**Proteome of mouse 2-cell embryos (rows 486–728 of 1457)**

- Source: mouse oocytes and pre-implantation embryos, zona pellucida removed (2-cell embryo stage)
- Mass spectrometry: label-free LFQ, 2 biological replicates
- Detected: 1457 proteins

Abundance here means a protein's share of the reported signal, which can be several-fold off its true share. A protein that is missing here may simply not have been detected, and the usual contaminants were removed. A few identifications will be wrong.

| Gene name | Description | Abundance (ppm) | Detected in |
| --- | --- | --- | --- |
| Cbr1 | Carbonyl reductase [NADPH] 1 | 130 | 2/2 |
| Psmd11 | 26S proteasome non-ATPase regulatory subunit 11 | 130 | 2/2 |
| Khdc1c/Khdc1a | KH homology domain-containing protein 1C | 130 | 2/2 |
| Rps13 | Small ribosomal subunit protein uS15 | 130 | 2/2 |
| Gcat | 2-amino-3-ketobutyrate coenzyme A ligase, mitochondrial | 130 | 2/2 |
| Atp1a1 | Sodium/potassium-transporting ATPase subunit alpha-1 | 130 | 2/2 |
| Etfa | Electron transfer flavoprotein subunit alpha, mitochondrial | 130 | 2/2 |
| Pdha1 | Pyruvate dehydrogenase E1 component subunit alpha, somatic form, mitochondrial | 130 | 2/2 |
| Fam3c | Protein FAM3C | 130 | 2/2 |
| Tnpo1 | Transportin-1 | 130 | 2/2 |
| Nadk2 | NAD kinase 2, mitochondrial | 130 | 2/2 |
| Mapre1 | Microtubule-associated protein RP/EB family member 1 | 130 | 2/2 |
| Cope | Coatomer subunit epsilon | 120 | 2/2 |
| Usp7 | Ubiquitin carboxyl-terminal hydrolase 7 | 120 | 2/2 |
| Timm44 | Mitochondrial import inner membrane translocase subunit TIM44 | 120 | 2/2 |
| Rab18 | Ras-related protein Rab-18 | 120 | 2/2 |
| Mtpn | Myotrophin | 120 | 2/2 |
| Phpt1 | 14 kDa phosphohistidine phosphatase | 120 | 2/2 |
| Atp5pd | ATP synthase peripheral stalk subunit d, mitochondrial | 120 | 2/2 |
| Hpcal1 | Hippocalcin-like protein 1 | 120 | 2/2 |
| Lman2 | Vesicular integral-membrane protein VIP36 | 120 | 2/2 |
| Arpc5l | Actin-related protein 2/3 complex subunit 5-like protein | 120 | 2/2 |
| Hnrnpa3 | Heterogeneous nuclear ribonucleoprotein A3 | 120 | 2/2 |
| Lsm2 | U6 snRNA-associated Sm-like protein LSm2 | 120 | 2/2 |
| Nme1 | Nucleoside diphosphate kinase A | 120 | 2/2 |
| Zp3 | Zona pellucida sperm-binding protein 3 | 120 | 2/2 |
| Tuba1b | Tubulin alpha-1B chain | 120 | 1/2 |
| Vma21 | Vacuolar ATPase assembly integral membrane protein Vma21 | 120 | 2/2 |
| Dcun1d1 | DCN1-like protein 1 | 120 | 2/2 |
| Rps25 | Small ribosomal subunit protein eS25 | 120 | 2/2 |
| Ppp2ca | Serine/threonine-protein phosphatase 2A catalytic subunit alpha isoform | 120 | 2/2 |
| Fam162a | Protein FAM162A | 120 | 2/2 |
| Aspscr1 | Tether containing UBX domain for GLUT4 | 120 | 2/2 |
| Elmod2 | ELMO domain-containing protein 2 | 120 | 2/2 |
| Lamp1 | Lysosome-associated membrane glycoprotein 1 | 120 | 2/2 |
| Igbp1 | Immunoglobulin-binding protein 1 | 120 | 2/2 |
| Psmd3 | 26S proteasome non-ATPase regulatory subunit 3 | 120 | 2/2 |
| Atp2c1 | Calcium-transporting ATPase type 2C member 1 | 120 | 2/2 |
| Hnrnpa1 | Heterogeneous nuclear ribonucleoprotein A1 | 120 | 2/2 |
| Gpx1 | Glutathione peroxidase 1 | 120 | 2/2 |
| Arpc1b | Actin-related protein 2/3 complex subunit 1B | 110 | 2/2 |
| Me2 | NAD-dependent malic enzyme, mitochondrial | 110 | 2/2 |
| Sec31a | Protein transport protein Sec31A | 110 | 2/2 |
| Ube2v1 | Ubiquitin-conjugating enzyme E2 variant 1 | 110 | 2/2 |
| Scp2 | Sterol carrier protein 2 | 110 | 2/2 |
| Rpl11 | Large ribosomal subunit protein uL5 | 110 | 2/2 |
| Rps12 | Small ribosomal subunit protein eS12 | 110 | 2/2 |
| Ipo9 | Importin-9 | 110 | 2/2 |
| Rdh11 | Retinol dehydrogenase 11 | 110 | 2/2 |
| Ttll12 | Tubulin--tyrosine ligase-like protein 12 | 110 | 2/2 |
| Lamtor1 | Ragulator complex protein LAMTOR1 | 110 | 2/2 |
| Arl1 | ADP-ribosylation factor-like protein 1 | 110 | 2/2 |
| Eef1b | Elongation factor 1-beta | 110 | 2/2 |
| Atp6v1e1 | V-type proton ATPase subunit E 1 | 110 | 2/2 |
| Oosp1 | Oocyte-secreted protein 1 | 110 | 2/2 |
| Rpe | Ribulose-phosphate 3-epimerase | 110 | 2/2 |
| Nap1l1 | Nucleosome assembly protein 1-like 1 | 110 | 2/2 |
| Creld2 | Protein disulfide isomerase Creld2 | 110 | 2/2 |
| Pfn2 | Profilin-2 | 110 | 2/2 |
| Cyc1 | Cytochrome c1, heme protein, mitochondrial | 110 | 2/2 |
| Psmf1 | Proteasome inhibitor PI31 subunit | 110 | 2/2 |
| Lsm3 | U6 snRNA-associated Sm-like protein LSm3 | 110 | 2/2 |
| Vps35 | Vacuolar protein sorting-associated protein 35 | 110 | 2/2 |
| Capza1 | F-actin-capping protein subunit alpha-1 | 110 | 2/2 |
| Ube2i | SUMO-conjugating enzyme UBC9 | 110 | 2/2 |
| Chdh | Choline dehydrogenase, mitochondrial | 110 | 2/2 |
| Tpp2 | Tripeptidyl-peptidase 2 | 100 | 2/2 |
| Atp6v1c1 | V-type proton ATPase subunit C 1 | 100 | 2/2 |
| Gmps | GMP synthase [glutamine-hydrolyzing] | 100 | 2/2 |
| Manf | Mesencephalic astrocyte-derived neurotrophic factor | 100 | 2/2 |
| Rab10 | Ras-related protein Rab-10 | 100 | 2/2 |
| Actr2 | Actin-related protein 2 | 100 | 2/2 |
| Lrrc59 | Leucine-rich repeat-containing protein 59 | 100 | 2/2 |
| Eif1ax/Eif1a | Eukaryotic translation initiation factor 1A, X-chromosomal | 100 | 2/2 |
| Lsm5 | U6 snRNA-associated Sm-like protein LSm5 | 100 | 2/2 |
| Sh3bgrl3 | SH3 domain-binding glutamic acid-rich-like protein 3 | 100 | 2/2 |
| Stat3 | Signal transducer and activator of transcription 3 | 100 | 2/2 |
| Micu2 | Calcium uptake protein 2, mitochondrial | 100 | 2/2 |
| Anp32b | Acidic leucine-rich nuclear phosphoprotein 32 family member B | 100 | 2/2 |
| Sod2 | Superoxide dismutase [Mn], mitochondrial | 100 | 2/2 |
| Cmpk1 | UMP-CMP kinase | 100 | 2/2 |
| Lsm1 | U6 snRNA-associated Sm-like protein LSm1 | 100 | 2/2 |
| Ddx6 | Probable ATP-dependent RNA helicase DDX6 | 100 | 2/2 |
| Tcl1b2 | Protein TCL1B2 | 100 | 2/2 |
| Vps26a | Vacuolar protein sorting-associated protein 26A | 100 | 2/2 |
| Hat1 | Histone acetyltransferase type B catalytic subunit | 100 | 2/2 |
| Npepps | Puromycin-sensitive aminopeptidase | 100 | 2/2 |
| Rps11 | Small ribosomal subunit protein uS17 | 100 | 2/2 |
| Eif2s2 | Eukaryotic translation initiation factor 2 subunit 2 | 100 | 2/2 |
| Rab22a | Ras-related protein Rab-22A | 100 | 2/2 |
| Aco2 | Aconitate hydratase, mitochondrial | 100 | 2/2 |
| Cyb5b | Cytochrome b5 type B | 100 | 2/2 |
| Dnajb4 | DnaJ homolog subfamily B member 4 | 100 | 2/2 |
| Cdv3 | Protein CDV3 | 99 | 2/2 |
| Hnrnpk | Heterogeneous nuclear ribonucleoprotein K | 99 | 2/2 |
| Tsn | Translin | 99 | 2/2 |
| Ciao2b | Cytosolic iron-sulfur assembly component 2B | 98 | 2/2 |
| Pgls | 6-phosphogluconolactonase | 98 | 2/2 |
| Pgam5 | Serine/threonine-protein phosphatase PGAM5, mitochondrial | 98 | 2/2 |
| Fis1 | Mitochondrial fission 1 protein | 98 | 2/2 |
| Txnl1 | Thioredoxin-like protein 1 | 97 | 2/2 |
| Pdxp | Chronophin | 97 | 2/2 |
| Hook1 | Protein Hook homolog 1 | 97 | 2/2 |
| Pank2 | Pantothenate kinase 2, mitochondrial | 96 | 2/2 |
| Iqgap1 | Ras GTPase-activating-like protein IQGAP1 | 95 | 2/2 |
| Eif3l | Eukaryotic translation initiation factor 3 subunit L | 95 | 2/2 |
| Hnrnpc | Heterogeneous nuclear ribonucleoproteins C1/C2 | 95 | 2/2 |
| Eef2k | Eukaryotic elongation factor 2 kinase | 95 | 2/2 |
| Rplp2 | Large ribosomal subunit protein P2 | 94 | 2/2 |
| Lsm6 | U6 snRNA-associated Sm-like protein LSm6 | 93 | 2/2 |
| Tuba1a | Tubulin alpha-1A chain | 93 | 1/2 |
| Stom | Stomatin | 93 | 2/2 |
| Mlec | Malectin | 93 | 2/2 |
| Polr2d | DNA-directed RNA polymerase II subunit RPB4 | 93 | 2/2 |
| Vta1 | Vacuolar protein sorting-associated protein VTA1 homolog | 93 | 2/2 |
| Czib | CXXC motif containing zinc binding protein | 92 | 2/2 |
| Actn1 | Alpha-actinin-1 | 92 | 2/2 |
| Rps20 | Small ribosomal subunit protein uS10 | 91 | 2/2 |
| Rab3a | Ras-related protein Rab-3A | 91 | 2/2 |
| Rrm2b | Ribonucleoside-diphosphate reductase subunit M2 B | 91 | 2/2 |
| Scfd1 | Sec1 family domain-containing protein 1 | 90 | 2/2 |
| Myo18a | Unconventional myosin-XVIIIa | 90 | 2/2 |
| Eif6 | Eukaryotic translation initiation factor 6 | 90 | 2/2 |
| Pld1 | Phospholipase D1 | 89 | 2/2 |
| Hars1 | Histidine--tRNA ligase, cytoplasmic | 89 | 2/2 |
| Aldh6a1 | Methylmalonate-semialdehyde/malonate-semialdehyde dehydrogenase [acylating], mitochondrial | 89 | 2/2 |
| Jpt2 | Jupiter microtubule associated homolog 2 | 89 | 2/2 |
| Ruvbl1 | RuvB-like 1 | 89 | 2/2 |
| Snx3 | Sorting nexin-3 | 89 | 2/2 |
| Hibadh | 3-hydroxyisobutyrate dehydrogenase, mitochondrial | 89 | 2/2 |
| Sars1 | Serine--tRNA ligase, cytoplasmic | 88 | 2/2 |
| Psmc2 | 26S proteasome regulatory subunit 7 | 88 | 2/2 |
| Acaa1a | 3-ketoacyl-CoA thiolase A, peroxisomal | 88 | 2/2 |
| Dnaja3 | DnaJ homolog subfamily A member 3, mitochondrial | 88 | 2/2 |
| Wdr5 | WD repeat-containing protein 5 | 88 | 2/2 |
| Rps18 | Small ribosomal subunit protein uS13 | 87 | 2/2 |
| Stx12 | Syntaxin-12 | 87 | 2/2 |
| Samm50 | Sorting and assembly machinery component 50 homolog | 87 | 2/2 |
| Gpx4 | Phospholipid hydroperoxide glutathione peroxidase GPX4 | 87 | 2/2 |
| Rps3a | Small ribosomal subunit protein eS1 | 87 | 2/2 |
| Alad | Delta-aminolevulinic acid dehydratase | 87 | 2/2 |
| Dppa3 | Developmental pluripotency-associated protein 3 | 86 | 2/2 |
| Atp5me | ATP synthase F(0) complex subunit e, mitochondrial | 86 | 2/2 |
| Psmb4 | Proteasome subunit beta type-4 | 86 | 2/2 |
| Dtx2 | Probable E3 ubiquitin-protein ligase DTX2 | 85 | 2/2 |
| Vma12 | Vacuolar ATPase assembly protein VMA12 | 85 | 2/2 |
| Opa1 | Dynamin-like GTPase OPA1, mitochondrial | 85 | 2/2 |
| Psmc4 | 26S proteasome regulatory subunit 6B | 84 | 2/2 |
| Cgn | Cingulin | 84 | 2/2 |
| Ktn1 | Kinectin | 84 | 2/2 |
| Paip1 | Polyadenylate-binding protein-interacting protein 1 | 83 | 2/2 |
| Tm9sf2 | Transmembrane 9 superfamily member 2 | 83 | 2/2 |
| RTRAF | RNA transcription, translation and transport factor protein | 83 | 2/2 |
| Eci1 | Enoyl-CoA delta isomerase 1, mitochondrial | 83 | 2/2 |
| Acot8 | Acyl-coenzyme A thioesterase 8 | 82 | 2/2 |
| Slc25a1 | Tricarboxylate transport protein, mitochondrial | 82 | 2/2 |
| Sae1 | SUMO-activating enzyme subunit 1 | 81 | 2/2 |
| Arih1 | E3 ubiquitin-protein ligase ARIH1 | 81 | 2/2 |
| Idh3g | Isocitrate dehydrogenase [NAD] subunit gamma 1, mitochondrial | 81 | 2/2 |
| Arpc3 | Actin-related protein 2/3 complex subunit 3 | 81 | 2/2 |
| Csnk2a1 | Casein kinase II subunit alpha | 80 | 2/2 |
| Arl3 | ADP-ribosylation factor-like protein 3 | 80 | 2/2 |
| Rida | 2-iminobutanoate/2-iminopropanoate deaminase | 80 | 2/2 |
| Sec61b | Protein transport protein Sec61 subunit beta | 80 | 2/2 |
| Rpl10a | Large ribosomal subunit protein uL1 | 80 | 2/2 |
| Ppp5c | Serine/threonine-protein phosphatase 5 | 79 | 2/2 |
| Pfkl | ATP-dependent 6-phosphofructokinase, liver type | 79 | 2/2 |
| Akr1b8 | Aldose reductase-related protein 2 | 79 | 2/2 |
| Psmc1 | 26S proteasome regulatory subunit 4 | 79 | 2/2 |
| Vps29 | Vacuolar protein sorting-associated protein 29 | 78 | 2/2 |
| Sart3 | Spliceosome associated factor 3, U4/U6 recycling protein | 78 | 2/2 |
| Psmc6 | 26S proteasome regulatory subunit 10B | 78 | 2/2 |
| Rpl27 | Large ribosomal subunit protein eL27 | 78 | 2/2 |
| Clta | Clathrin light chain A | 78 | 2/2 |
| Tpd52l2 | Tumor protein D54 | 77 | 2/2 |
| Pcmt1 | Protein-L-isoaspartate(D-aspartate) O-methyltransferase | 77 | 2/2 |
| Sacm1l | Phosphatidylinositol-3-phosphatase SAC1 | 77 | 2/2 |
| Psma1 | Proteasome subunit alpha type-1 | 77 | 2/2 |
| Htra2 | Serine protease HTRA2, mitochondrial | 77 | 2/2 |
| Pex11b | Peroxisomal membrane protein 11B | 77 | 2/2 |
| Slbp | Histone RNA hairpin-binding protein | 76 | 2/2 |
| Capzb | F-actin-capping protein subunit beta | 76 | 2/2 |
| Rpa1 | Replication protein A 70 kDa DNA-binding subunit | 76 | 2/2 |
| Psmd13 | 26S proteasome non-ATPase regulatory subunit 13 | 76 | 2/2 |
| Cd9 | CD9 antigen | 76 | 2/2 |
| Gnai3 | Guanine nucleotide-binding protein G(i) subunit alpha-3 | 76 | 2/2 |
| Chchd6 | MICOS complex subunit Mic25 | 76 | 2/2 |
| Npm1 | Nucleophosmin | 75 | 2/2 |
| Lancl1 | Glutathione S-transferase LANCL1 | 75 | 2/2 |
| Sucla2 | Succinate--CoA ligase [ADP-forming] subunit beta, mitochondrial | 75 | 2/2 |
| Fkbp1a | Peptidyl-prolyl cis-trans isomerase FKBP1A | 75 | 2/2 |
| Csrp1 | Cysteine and glycine-rich protein 1 | 75 | 2/2 |
| Pgm2l1 | Glucose 1,6-bisphosphate synthase | 75 | 2/2 |
| Gk | Glycerol kinase | 74 | 2/2 |
| Surf4 | Surfeit locus protein 4 | 74 | 2/2 |
| Eif4h | Eukaryotic translation initiation factor 4H | 74 | 2/2 |
| Stx5 | Syntaxin-5 | 74 | 2/2 |
| Rtcb | RNA-splicing ligase RtcB homolog | 73 | 2/2 |
| Rps5 | Small ribosomal subunit protein uS7 | 73 | 2/2 |
| Fxr1 | RNA-binding protein FXR1 | 73 | 2/2 |
| Ostf1 | Osteoclast-stimulating factor 1 | 73 | 2/2 |
| Pgm1 | Phosphoglucomutase-1 | 73 | 2/2 |
| Rfpl4a | Ret finger protein-like 4A | 72 | 2/2 |
| Tcl1b1 | Protein TCL1B1 | 72 | 2/2 |
| Dad1 | Dolichyl-diphosphooligosaccharide--protein glycosyltransferase subunit DAD1 | 72 | 2/2 |
| Sms | Spermine synthase | 72 | 2/2 |
| Slc12a9 | Solute carrier family 12 member 9 | 72 | 2/2 |
| Eif4e1b | Eukaryotic translation initiation factor 4E type 1B | 72 | 2/2 |
| Arfgef2 | Brefeldin A-inhibited guanine nucleotide-exchange protein 2 | 72 | 1/2 |
| Psmd1 | 26S proteasome non-ATPase regulatory subunit 1 | 72 | 2/2 |
| Afdn | Afadin | 72 | 2/2 |
| Chordc1 | Cysteine and histidine-rich domain-containing protein 1 | 71 | 2/2 |
| Acbd3 | Golgi resident protein GCP60 | 71 | 2/2 |
| Rpl22 | Large ribosomal subunit protein eL22 | 71 | 1/2 |
| Map2k4 | Dual specificity mitogen-activated protein kinase kinase 4 | 71 | 2/2 |
| Pdxdc1 | Pyridoxal-dependent decarboxylase domain-containing protein 1 | 70 | 2/2 |
| Abhd12 | Lysophosphatidylserine lipase ABHD12 | 70 | 2/2 |
| Atp6ap2 | Renin receptor | 70 | 2/2 |
| Arl2 | ADP-ribosylation factor-like protein 2 | 70 | 2/2 |
| Supt16h | FACT complex subunit SPT16 | 70 | 2/2 |
| Ddx1 | ATP-dependent RNA helicase DDX1 | 69 | 2/2 |
| Dclk2 | Serine/threonine-protein kinase DCLK2 | 69 | 2/2 |
| Rpl23a | Large ribosomal subunit protein uL23 | 69 | 2/2 |
| Ube2l3 | Ubiquitin-conjugating enzyme E2 L3 | 69 | 2/2 |
| Pfdn6 | Prefoldin subunit 6 | 69 | 2/2 |
| Vac14 | Protein VAC14 homolog | 69 | 2/2 |
| Pgd | 6-phosphogluconate dehydrogenase, decarboxylating | 69 | 2/2 |
| Uqcrb | Cytochrome b-c1 complex subunit 7 | 68 | 2/2 |
| Lamtor3 | Ragulator complex protein LAMTOR3 | 68 | 2/2 |
| Parp12 | Protein mono-ADP-ribosyltransferase PARP12 | 68 | 2/2 |
| Psmd6 | 26S proteasome non-ATPase regulatory subunit 6 | 68 | 2/2 |
| Psmc5 | 26S proteasome regulatory subunit 8 | 68 | 2/2 |
| Cltb | Clathrin light chain B | 67 | 2/2 |
| Rab38 | Ras-related protein Rab-38 | 67 | 2/2 |
| Nup93 | Nuclear pore complex protein Nup93 | 67 | 2/2 |
| Mapk1 | Mitogen-activated protein kinase 1 | 66 | 2/2 |
| Tbcd | Tubulin-specific chaperone D | 66 | 2/2 |
| Pin1 | Peptidyl-prolyl cis-trans isomerase NIMA-interacting 1 | 66 | 2/2 |
| Ppme1 | Protein phosphatase methylesterase 1 | 66 | 2/2 |
| Prdx6 | Peroxiredoxin-6 | 66 | 2/2 |
| Cox6b1 | Cytochrome c oxidase subunit 6B1 | 66 | 2/2 |
| Lyplal1 | Lysophospholipase-like protein 1 | 65 | 2/2 |
| Atl3 | Atlastin-3 | 65 | 2/2 |